Chga (Chromogranin-A) in Rattus norvegicus

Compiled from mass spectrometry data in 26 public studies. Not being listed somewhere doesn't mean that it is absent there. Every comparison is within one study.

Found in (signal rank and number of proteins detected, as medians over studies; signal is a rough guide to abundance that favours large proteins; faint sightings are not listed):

  hypothalamus; #10 of 77 (1 study)
  dorsal striatum; #12 of 66 (1 study)
  amygdala; #13 of 76 (1 study)
  prefrontal cortex; #15 of 64 (1 study)
  neurointermediate lobe of pituitary; #200 of 7400 (2 studies, 180 to 210)
  cerebrospinal fluid; #66 of 480 (1 study)
  INS-1 832/13 cells; #210 of 3200 (1 study)
  cultured neuronal cells; #360 of 6300 (1 study)
  INS-1 cells; #320 of 5000 (1 study)
  INS-1E cells; #710 of 6300 (2 studies, 610 to 800)
  nucleus accumbens; #700 of 3700 (2 studies, 11 to 1400)
  PC12 cells; #820 of 3600 (3 studies, 760 to 1300)
  lateral septum; #1800 of 3800 (1 study)
  hippocampus; #2800 of 8000 (3 studies, 2700 to 3100)
  brain; #3000 of 6100 (2 studies, 2200 to 3800)
  cerebellar white matter; #3100 of 4900 (1 study)
  cerebellum molecular layer; #3400 of 5100 (1 study)
  frontal cortex; #4100 of 6700 (1 study)

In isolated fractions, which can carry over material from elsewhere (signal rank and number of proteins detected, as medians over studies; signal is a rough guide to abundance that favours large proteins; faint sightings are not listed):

  cultured neuronal cells, culture medium; #3 of 2900 (1 study)
  PC12 cells, culture medium; #24 of 1600 (2 studies, 18 to 29)
  INS-1E cells, membranes; #160 of 9300 (1 study)
  adrenal cortex, extracellular matrix; #29 of 170 (1 study)
  INS-1E cells, nucleus; #1000 of 9300 (1 study)
  INS-1E cells, cytoplasm; #1500 of 6800 (1 study)

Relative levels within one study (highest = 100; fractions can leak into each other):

  fractions of INS-1E cells: membranes 100, whole 25, nucleus 19, cytoplasm 10

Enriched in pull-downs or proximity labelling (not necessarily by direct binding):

  streptavidin pull-downs of pacSph-labelled sphingolipid-protein complexes from Sgpl1-knockout rat Ins1E cells | UV crosslinking vs no UV, after pacSph labelling | 23× (n=4, technical repeats)

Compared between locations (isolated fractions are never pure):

  femoral bone tissue of rats | defect callus with scaffold vs contralateral bone, non-diabetic rats, 21 days | 2.7× lower (n=4)
  Rattus norvegicus INS-1E cells | cytoplasm vs total lysate | 3.5× lower (n=3)
  Rattus norvegicus INS-1E cells | membrane fraction vs total lysate | 3.4× higher (n=3)

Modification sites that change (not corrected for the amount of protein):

  S352 phosphorylation (Q5PPG5): kidney of Wistar rats | cyclosporine A (3 days) vs saline vehicle | 2.3× lower (n=4)
  S352 phosphorylation (Q5PPG5): kidney of Wistar rats | cyclosporine A (3 weeks) vs saline vehicle | 2.3× lower (n=4)